== Mus musculus Guanine nucleotide-binding protein subunit beta-5 (Gnb5) ==

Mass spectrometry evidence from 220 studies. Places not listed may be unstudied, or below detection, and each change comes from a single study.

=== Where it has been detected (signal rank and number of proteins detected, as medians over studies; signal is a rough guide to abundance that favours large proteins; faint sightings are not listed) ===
• corpus callosum | no. 600 of 5100 (2 studies, 590 to 620)
• neural retina | no. 680 of 6200 (2 studies, 660 to 690)
• striatum | no. 620 of 4900 (10 studies, middle half 550 to 830)
• prefrontal cortex | no. 670 of 5600 (4 studies, 420 to 1100)
• thalamus | no. 670 of 5200 (2 studies, 510 to 830)
• midbrain | no. 680 of 5100 (1 study)
• retina | no. 540 of 3100 (15 studies, middle half 360 to 690)
• cortex | no. 610 of 3400 (4 studies, 500 to 730)
• cerebral cortex | no. 710 of 4500 (15 studies, middle half 590 to 890)
• frontal cortex | no. 690 of 4200 (3 studies, 600 to 940)
• dentate gyrus | no. 810 of 4700 (1 study)
• hippocampus | no. 800 of 4100 (46 studies, middle half 690 to 1000)
• brain | no. 880 of 4400 (45 studies, middle half 680 to 1300)
• medial prefrontal cortex | no. 660 of 2400 (1 study)
• ventral tegmental area | no. 790 of 3200 (1 study)
• primary neurons | no. 1400 of 9200 (1 study)
• caudate putamen | no. 560 of 1500 (1 study)
• nucleus accumbens | no. 650 of 1900 (3 studies, 600 to 900)
• hippocampal neurons | no. 1300 of 7300 (2 studies, 1100 to 1500)
• cerebellum | no. 920 of 3400 (11 studies, middle half 680 to 1100)
• olfactory bulb | no. 970 of 3600 (3 studies, 670 to 1800)
• medial forebrain bundle | no. 630 of 1500 (1 study)
• cultured hippocampal neurons | no. 1100 of 4400 (1 study)
• hypothalamus | no. 1100 of 3900 (9 studies, middle half 940 to 1200)
• mixed forebrain culture | no. 1100 of 3300 (1 study)
• brainstem | no. 1300 of 5000 (2 studies, 1300 to 1400)
• ventral mesencephalon | no. 730 of 1500 (1 study)
• motor cortex | no. 880 of 2100 (1 study)
• astrocytes | no. 1600 of 6200 (1 study)
• cortico-hippocampal neurons | no. 1300 of 3800 (1 study)
• cone photoreceptors | no. 710 of 1100 (1 study)
• Purkinje cells | no. 1100 of 2600 (1 study)
• forebrain | no. 1500 of 4700 (2 studies, 660 to 2300)
• right atrium | no. 1600 of 5500 (2 studies, 1500 to 1700)
• spinal cord | no. 1300 of 3400 (4 studies, 820 to 1400)
• cortical neurons | no. 1700 of 5400 (6 studies, 1100 to 3900)
• forebrain excitatory neurons | no. 1700 of 4700 (1 study)
• MIN6 cells | no. 2600 of 8300 (1 study)
• left atrium | no. 2400 of 5300 (2 studies, 2300 to 2500)
• hippocampal CA pyramidal cell layer | no. 2100 of 3800 (1 study)
• heart left ventricle | no. 2600 of 5100 (1 study)
• dorsal root ganglion | no. 3500 of 8800 (2 studies, 3200 to 3700)
• peripheral nerve | no. 2000 of 2900 (1 study)
• dentate gyrus granule cell layer | no. 2500 of 3700 (1 study)
• gonadal adipose tissue | no. 3200 of 6400 (1 study)
• sciatic nerve | no. 3500 of 6400 (5 studies, 1700 to 4600)
• adipose tissue | no. 3500 of 6500 (1 study)
• right ventricle | no. 3200 of 5100 (1 study)
• thoracic aorta | no. 4200 of 7900 (1 study)
• stomach | no. 4000 of 7100 (1 study)
• subcutaneous white adipose tissue | no. 4100 of 7100 (2 studies, 2900 to 5300)
• brown adipose tissue | no. 3900 of 6100 (3 studies, 3100 to 4900)
• brain endothelial cells | no. 4300 of 7200 (1 study)
• heart | no. 3900 of 6000 (1 study)
• subcutaneous adipose tissue | no. 4800 of 8700 (1 study)
• large intestine | no. 4500 of 7300 (1 study)
• microglia | no. 4600 of 7000 (3 studies, 4000 to 4800)
• hippocampal graft (Homo sapiens with Mus musculus) | no. 4800 of 7600 (1 study)
• visceral adipose tissue | no. 5600 of 8700 (1 study)
• spinal cord macrophages | no. 5800 of 8400 (1 study)
• colon | no. 6100 of 8800 (1 study)

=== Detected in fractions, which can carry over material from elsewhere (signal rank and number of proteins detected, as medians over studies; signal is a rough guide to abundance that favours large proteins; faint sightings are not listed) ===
• retina photoreceptor segments, photoreceptor segments | no. 130 of 3000 (1 study)
• striatum, synaptosomes | no. 510 of 7800 (1 study)
• brain, extracellular vesicles | no. 290 of 2100 (3 studies, 250 to 480)
• brain, synaptic vesicles | no. 390 of 3100 (1 study)
• cerebral cortex, synaptosomes | no. 560 of 6400 (2 studies, 550 to 580)
• frontal cortex, synaptosomes | no. 430 of 2800 (1 study)
• retina, membranes | no. 600 of 4200 (1 study)
• prefrontal cortex, synaptic membranes | no. 520 of 3100 (1 study)
• striatum, synaptic membranes | no. 510 of 2700 (2 studies, 480 to 530)
• hippocampus, synaptosomes | no. 680 of 4800 (5 studies, 580 to 1000)
• cerebral cortex, cytosol | no. 890 of 8200 (1 study)
• hippocampus, P2 membrane fraction | no. 530 of 2900 (1 study)
• hippocampus, synaptic membranes | no. 560 of 2900 (1 study)
• cerebellum, synaptic membranes | no. 590 of 3000 (1 study)
• inferior colliculus, synaptosome-enriched P2 fraction | no. 740 of 4700 (1 study)
• striatum synaptosomes, synaptosomes | no. 550 of 2500 (1 study)
• synaptosomes | no. 610 of 3000 (1 study)
• hippocampus, FACS-sorted mossy fiber synaptosomes | no. 610 of 2400 (1 study)
• retina outer nuclear layer, outer nuclear layer | no. 700 of 3200 (1 study)
• cerebral cortex, synaptoneurosomes | no. 1200 of 8600 (1 study)
• brain, mitochondria | no. 740 of 2700 (2 studies, 600 to 870)
• hippocampus, cytosol | no. 1300 of 7800 (1 study)
• cortical neuron soma, soma | no. 1200 of 5800 (1 study)
• brain, synaptoneurosomes | no. 1000 of 4300 (1 study)
• brain and spinal cord, myelin | no. 1100 of 4400 (1 study)
• cortical neuron neurites, neurites | no. 1200 of 4500 (1 study)

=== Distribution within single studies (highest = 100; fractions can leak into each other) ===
• right atrium 100, left atrium 46, right ventricle 16, left ventricle 10
• brain 100, kidney 12, liver 8
• brain 100, kidney 12, liver 11
• brain 100, subcutaneous white adipose tissue 10, gonadal adipose tissue 8, heart 8, down to lung 5
• dorsal spinal cord 100, dorsal root ganglion 20, sciatic nerve 16

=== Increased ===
• 4 weeks vs 1 week of age, in brain of C57BL/6J mice: 2.6× (n=9)
• Rbm20 P635L knock-in vs wild type, in NP-40 soluble fraction of left ventricles of 14-17 week old mice: 1.7× (n=6)
• Rbm20 R636Q knock-in vs wild type, in NP-40 soluble fraction of left ventricles of 14-17 week old mice: 1.5× (n=6)
• APP NL-G-F knock-in vs wild type, 12 months old, in CD11b-positive microglia isolated from cerebrum of mice: 3.1× (n=3)

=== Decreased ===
• AdipoR1 knockout vs wild type, in neural retina of mice: 1.9× (n=6)
• rd10 retinal degeneration vs wild type, both dark-reared, in retina of dark-reared C57BL/6J mice at about postnatal day 37: 1.7× (n=4)
• rd10 retinal degeneration vs wild type, in retinas of young adult C57BL/6J mice raised in the dark until P28 then in cyclic light: 2.8× (n=6)
• Pkp2 conditional knockout vs control, in right ventricle of mice: 1.5× (n=5)

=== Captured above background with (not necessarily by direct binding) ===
• β17-mCherry pull-down vs mCherry alone, in anti-mCherry immunoprecipitates from lentivirally transduced primary cortical neurons of mouse embryos cultured in vitro: 2.1× (n=4)

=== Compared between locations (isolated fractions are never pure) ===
• brain capillary fraction vs whole brain lysate, in Mus musculus: 1.6× lower (n=4)
• isolated brain endothelial cells vs full brain tissue, in Mus musculus: 96× lower (n=4)
• cerebellum vs frontal cortex, in Mus musculus: 1.9× lower (n=8)
• dorsal spinal cord vs dorsal root ganglia, in Mus musculus: 5.1× higher (n=6)
• hippocampus vs cerebral cortex, in Mus musculus: 1.6× lower (n=16)
• kidney vs brain, in Mus musculus: 8.4× lower (n=2)
• kidney vs brain, in Mus musculus: 8.5× lower (n=2)
• left atrium vs left ventricle, in heart tissue of mice: 4.3× higher (n=3)
• liver vs brain, in Mus musculus: 12× lower (n=2)
• liver vs brain, in Mus musculus: 9.3× lower (n=2)
• outer nuclear layer vs photoreceptor segments, in control mice, in Mus musculus: 7.7× lower (n=6)
• right atrium vs right ventricle, in heart tissue of mice: 6.3× higher (n=3)